Culture filtrate proteome of an actively replicating Mycobacterium tuberculosis clinical isolate at pH 6.5 [1-182 of 731]

A Mycobacterium tuberculosis clinical isolate carrying a fluorescent reporter plasmid was grown in liquid medium at pH 6.5, where the bacteria replicate actively. Cells were removed by centrifugation and double filtration, and the proteins left in the spent medium (the culture filtrate) were concentrated and captured on HILIC beads for digestion. The culture filtrate holds proteins that the bacterium exports through its secretion systems, together with some that are released from cells that lyse.

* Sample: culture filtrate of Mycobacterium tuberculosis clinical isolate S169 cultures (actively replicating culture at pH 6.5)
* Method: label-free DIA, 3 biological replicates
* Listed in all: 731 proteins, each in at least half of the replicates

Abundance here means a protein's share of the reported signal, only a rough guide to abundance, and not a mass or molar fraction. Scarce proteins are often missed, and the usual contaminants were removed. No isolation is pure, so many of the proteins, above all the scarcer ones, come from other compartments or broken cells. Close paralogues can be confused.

* esxB – ESAT-6-like protein EsxB	29%, usual location: secreted and cell wall
* esxO – ESAT-6-like protein EsxO	4.8%, usual location: secreted
* esxP – ESAT-6-like protein EsxP	4.7%, usual location: secreted
* pepA – Probable serine protease PepA (Serine proteinase) (MTB32A)	3.5%
* espC – ESX-1 secretion-associated protein EspC	3.4%, usual location: secreted
* CBD2 – Cellulose/chitin binding protein Rv1987	3.1%, usual location: secreted and cell wall
* espA – ESX-1 secretion-associated protein EspA	2.6%, usual location: secreted
* mpt63 – Immunogenic protein MPT63	2.5%, usual location: secreted
* mpt64 – Immunogenic protein MPT64	2.4%, usual location: secreted
* PPE60	2.1%
* PPE18 – PPE family protein PPE18	1.7%, usual location: secreted and cell wall
* groES – Co-chaperonin GroES	1.4%, usual location: cytoplasm
* esxN – ESAT-6-like protein EsxN	1.3%, usual location: secreted
* esxA – 6 kDa early secretory antigenic target	1.2%, usual location: secreted and cell wall
* groEL2 – Chaperonin GroEL 2	1.2%, usual location: secreted and capsule
* dnaK – Chaperone protein DnaK	0.93%, usual location: cytoplasm and secreted
* PPE41 – PPE family protein PPE41	0.86%, usual location: secreted and cell surface
* PE31 – PE family protein PE31	0.85%
* fabG4 – 3-oxoacyl-[acyl-carrier-protein] reductase [NADH]	0.72%
* espF – ESX-1 secretion-associated protein EspF	0.71%
* PE25 – PE-PGRS family protein PE25	0.66%, usual location: secreted
* mtb12 – Low molecular weight antigen MTB12	0.63%, usual location: secreted
* Rv3717 – N-acetylmuramoyl-L-alanine amidase Rv3717	0.6%, usual location: periplasm
* Rv1636 – Universal stress protein Rv1636	0.47%
* fbpA – Diacylglycerol acyltransferase/mycolyltransferase Ag85A	0.46%, usual location: secreted and cell wall
* ripA – Peptidoglycan endopeptidase RipA	0.42%, usual location: secreted
* Rv1566c	0.41%
* fbpC – Diacylglycerol acyltransferase/mycolyltransferase Ag85C	0.4%, usual location: secreted
* Rv1352 – Uncharacterized protein Rv1352	0.39%
* Rv3668c – Possible protease	0.38%
* cut7 – Carboxylesterase Culp1	0.38%, usual location: secreted
* esxG – ESAT-6-like protein EsxG	0.37%, usual location: secreted
* wag31 – Cell wall synthesis protein Wag31	0.35%, usual location: cytoplasm
* mihF – Integration host factor	0.33%, usual location: cytoplasm
* cspA – Probable cold shock protein A	0.32%, usual location: cytoplasm
* fbpB – Diacylglycerol acyltransferase/mycolyltransferase Ag85B	0.31%, usual location: secreted
* etfA – Electron transfer flavoprotein subunit alpha	0.29%
* espB – ESX-1 secretion-associated protein EspB	0.28%, usual location: secreted
* metE – 5-methyltetrahydropteroyltriglutamate--homocysteine methyltransferase	0.26%
* mpt51 – MPT51/MPB51 antigen	0.26%, usual location: secreted
* lexA – LexA repressor	0.26%
* tuf – Elongation factor Tu	0.25%, usual location: cytoplasm
* PPE32 – PPE family protein PPE32	0.24%, usual location: secreted and cell wall
* hbhA – Heparin-binding hemagglutinin	0.24%, usual location: cell surface
* Rv0063 – Possible oxidoreductase	0.23%
* lpqR – D-alanyl-D-alanine dipeptidase	0.23%
* cut2 – Probable carboxylesterase Culp2	0.23%, usual location: secreted and cell surface
* PPE40 – Uncharacterized PPE family protein PPE40	0.22%
* spmT – Sphingomyelinase	0.22%, usual location: cell outer membrane
* Rv1096 – Possible glycosyl hydrolase	0.2%
* rpfC – Resuscitation-promoting factor RpfC	0.2%
* PE15 – PE family immunomodulator PE15	0.2%, usual location: secreted and cell envelope
* Rv2140c – UPF0098 protein Rv2140c	0.19%
* garA – Glycogen accumulation regulator GarA	0.19%
* katG – Catalase-peroxidase	0.18%
* groEL1 – Chaperonin GroEL 1	0.18%, usual location: cytoplasm
* lpdC – Dihydrolipoyl dehydrogenase	0.18%, usual location: cytoplasm
* Rv0455c – Conserved protein	0.18%
* Rv2799 – Probable membrane protein	0.17%
* etfB – Electron transfer flavoprotein subunit beta	0.17%
* rplL – Large ribosomal subunit protein bL12	0.16%
* glnA1 – Glutamine synthetase	0.16%, usual location: cytoplasm
* mpt70 – Immunogenic protein MPT70	0.16%, usual location: secreted
* sucD – Succinate--CoA ligase [ADP-forming] subunit alpha	0.16%
* lprA – Lipoprotein LprA	0.16%, usual location: cell membrane
* Rv1754c – Conserved protein	0.16%
* mpt53 – Soluble secreted antigen MPT53	0.16%, usual location: secreted
* clpP2 – ATP-dependent Clp protease proteolytic subunit 2	0.15%, usual location: cytoplasm
* Rv0831c – Conserved protein	0.15%
* acn – Aconitate hydratase A	0.15%
* Rv2525c – Putative peptidoglycan hydrolase Rv2525c	0.15%, usual location: secreted
* bfrB – Bacterioferritin BfrB	0.15%, usual location: encapsulin nanocompartment
* Rv0309 – Possible conserved exported protein	0.15%
* sapM – Phosphatidylinositol-3-phosphatase	0.14%, usual location: secreted and host cytoplasmic vesicle
* ppiA – Peptidyl-prolyl cis-trans isomerase A	0.14%, usual location: cytoplasm
* glcB – Malate synthase G	0.14%, usual location: cytoplasm
* hspX – Alpha-crystallin	0.14%, usual location: cytoplasm and secreted
* ideR – Iron-dependent repressor IdeR	0.14%, usual location: cytoplasm
* trxA – Thioredoxin	0.13%
* mtc28 – Proline-rich 28 kDa antigen	0.13%
* tsf – Elongation factor Ts	0.13%, usual location: cytoplasm
* atpD – ATP synthase subunit beta	0.13%, usual location: cell membrane
* ahcY – Adenosylhomocysteinase	0.13%, usual location: cytoplasm
* TB22.2 – Esterase Rv3036c	0.13%, usual location: cell membrane and secreted
* PE5 – PE family immunomodulator PE5	0.13%, usual location: secreted and cell envelope
* PPE20 – Uncharacterized PPE family protein PPE20	0.13%, usual location: secreted
* Rv0398c – Possible secreted protein	0.13%
* PPE51 – Transporter PPE51	0.12%, usual location: cell outer membrane
* mdh – Malate dehydrogenase	0.12%
* frr – Ribosome-recycling factor	0.12%, usual location: cytoplasm
* ripB – Peptidoglycan endopeptidase RipB	0.12%
* clpP1 – ATP-dependent Clp protease proteolytic subunit 1	0.12%, usual location: cytoplasm
* apa – Alanine and proline-rich secreted protein Apa	0.12%, usual location: secreted and cell surface
* Rv3224 – Possible iron-regulated short-chain dehydrogenase/reductase	0.11%
* fumC – Fumarate hydratase class II	0.11%, usual location: cytoplasm
* acpM – Meromycolate extension acyl carrier protein	0.11%, usual location: cytoplasm
* bfr – Bacterioferritin BfrA	0.11%, usual location: cytoplasm
* Rv1910c – UPF0098 protein Rv1910c	0.11%
* accA3 – Biotin-dependent acyl-coenzyme A carboxylase alpha3 subunit	0.11%
* adk – Adenylate kinase	0.11%, usual location: cytoplasm
* Rv2204c – Protein Rv2204c	0.11%
* hadB – (3R)-hydroxyacyl-ACP dehydratase subunit HadB	0.1%
* trpC – Indole-3-glycerol phosphate synthase	0.1%
* Rv2895c – Uncharacterized protein Rv2895c	0.1%
* gap – Glyceraldehyde-3-phosphate dehydrogenase	0.1%, usual location: cytoplasm
* Rv0315 – Possible beta-1,3-glucanase	0.1%
* hsp – Heat shock protein Hsp (Heat-stress-induced ribosome-binding protein A)	0.099%
* pspA – PspA protein	0.098%, usual location: cytoplasm
* eno – Enolase	0.098%, usual location: cytoplasm and secreted
* lppX – Putative phthiocerol dimycocerosate transporter LppX	0.094%, usual location: cell surface and secreted
* rpsF – Small ribosomal subunit protein bS6	0.094%
* lprG – Lipoarabinomannan carrier protein LprG	0.093%, usual location: cell inner membrane and secreted
* echA8 – Probable enoyl-CoA hydratase EchA8	0.093%
* dapB – 4-hydroxy-tetrahydrodipicolinate reductase	0.088%, usual location: cytoplasm
* Rv0148 – Putative short-chain type dehydrogenase/reductase Rv0148	0.088%
* rpoA – DNA-directed RNA polymerase subunit alpha	0.087%
* Rv3722c – Aspartate aminotransferase	0.087%
* Rv0519c – Acyl-CoA:diacylglycerol acyltransferase	0.084%
* Rv1006 – Secreted protein	0.084%
* grpE – Protein GrpE	0.083%, usual location: cytoplasm
* rpsA – Small ribosomal subunit protein bS1	0.083%
* PPE26 – PPE family protein PPE26	0.083%
* dlaT – Dihydrolipoyllysine-residue acetyltransferase component of pyruvate dehydrogenase complex	0.083%
* atpA – ATP synthase subunit alpha	0.082%, usual location: cell membrane
* pdtaR – Transcriptional regulatory protein PdtaR	0.079%, usual location: cytoplasm
* Rv1558 – F420H(2)-dependent quinone reductase Rv1558	0.076%
* dnaN – Beta sliding clamp	0.074%, usual location: cytoplasm
* Rv3401 – Uncharacterized glycosyl hydrolase Rv3401	0.072%
* Rv3747 – Conserved protein	0.072%
* metK – S-adenosylmethionine synthase	0.072%, usual location: cytoplasm
* lpdA – NAD(P)H dehydrogenase (quinone)	0.071%
* aceE – Pyruvate dehydrogenase E1 component	0.071%
* ssb – Single-stranded DNA-binding protein	0.069%
* aceAb – Putative isocitrate lyase subunit B	0.068%
* nusG – Transcription termination/antitermination protein NusG	0.068%
* Rv1218c – Multidrug efflux system ATP-binding protein Rv1218c	0.068%, usual location: cell inner membrane
* cut3 – Probable carboxylesterase Culp3	0.067%, usual location: secreted
* PPE10 – PPE family protein PPE10	0.067%, usual location: secreted
* Rv0801 – Conserved protein	0.067%
* kasA – 3-oxoacyl-[acyl-carrier-protein] synthase 1	0.066%, usual location: cytoplasm
* Rv3269 – Conserved protein	0.066%
* gltA2 – Citrate synthase 1	0.066%
* tkt – Transketolase	0.065%
* serA – D-3-phosphoglycerate dehydrogenase	0.065%
* clpB – Chaperone protein ClpB	0.065%, usual location: cytoplasm
* metC – Probable O-acetylhomoserine sulfhydrylase MetC (Homocysteine synthase) (O-acetylhomoserine (Thiol)-lyase) (OAH sulfhydrylase) (O-acetyl-L-homoserine sulfhydrylase)	0.064%
* echA3 – Probable enoyl-CoA hydratase EchA3 (Enoyl hydrase) (Unsaturated acyl-CoA hydratase) (Crotonase)	0.062%
* leuS – Leucine--tRNA ligase	0.059%, usual location: cytoplasm
* pntAa – NAD(P) transhydrogenase subunit alpha part 1	0.058%
* cysA1 – Putative thiosulfate sulfurtransferase	0.058%
* pstS3 – Phosphate-binding protein PstS 3	0.057%, usual location: cell membrane
* espE – ESX-1 secretion-associated protein EspE	0.056%, usual location: cell inner membrane
* proC – Pyrroline-5-carboxylate reductase	0.054%, usual location: cytoplasm
* prs – Ribose-phosphate pyrophosphokinase	0.053%, usual location: cytoplasm
* Rv0925c – Conserved protein	0.052%
* rpiB – Ribose-5-phosphate isomerase B	0.052%
* espR – Nucleoid-associated protein EspR	0.051%, usual location: cytoplasm and nucleoid
* caeB – Carboxylesterase B	0.051%, usual location: secreted
* pstS2 – Phosphate-binding protein PstS 2	0.051%, usual location: cell membrane
* pgi – Glucose-6-phosphate isomerase	0.051%, usual location: cytoplasm
* pks12 – Mycoketide-CoA synthase	0.05%
* pckG – Phosphoenolpyruvate carboxykinase [GTP]	0.05%, usual location: cytoplasm
* rplI – Large ribosomal subunit protein bL9	0.05%
* glgP – Glycogen phosphorylase	0.05%
* lpqE – Putative lipoprotein LpqE	0.05%, usual location: cell membrane
* PE12 – PE family protein PE12	0.05%
* icd-2 – Isocitrate dehydrogenase [NADP] 2	0.049%
* sseA – Putative thiosulfate sulfurtransferase SseA	0.049%
* fhaA – FHA domain-containing protein FhaA	0.049%, usual location: cytoplasm
* plcC – Phospholipase C C	0.049%, usual location: secreted and cell wall
* infA – Translation initiation factor IF-1	0.048%, usual location: cytoplasm
* Rv0580c – Conserved protein	0.048%
* Rv2721c – Possible conserved transmembrane alanine and glycine rich protein	0.048%
* dhaA – Haloalkane dehalogenase 3	0.048%
* atsG – Probable sulfatase	0.047%
* aceAa – Putative isocitrate lyase subunit A	0.046%
* trpA – Tryptophan synthase alpha chain	0.046%
* pepQ – Probable cytoplasmic peptidase PepQ	0.045%
* fadD2 – Long-chain-fatty-acid--CoA ligase FadD13	0.045%
* Rv3196A – Uncharacterized protein	0.045%
* Rv1488 – Uncharacterized protein Rv1488	0.044%, usual location: membrane
* htrA1 – Probable serine protease HtrA1	0.044%, usual location: cell inner membrane

Substrates of the type VII (ESX) secretion systems dominate, led by EsxB and the EsxO/EsxP pair, with EspC, EspA and several PE/PPE proteins close behind. Well-known secreted antigens such as PepA (MTB32A), MPT63, MPT64 and the Ag85 mycolyltransferases are also prominent. Cytoplasmic proteins like GroEL2, DnaK and elongation factor Tu are present too, most likely from some cell lysis during culture.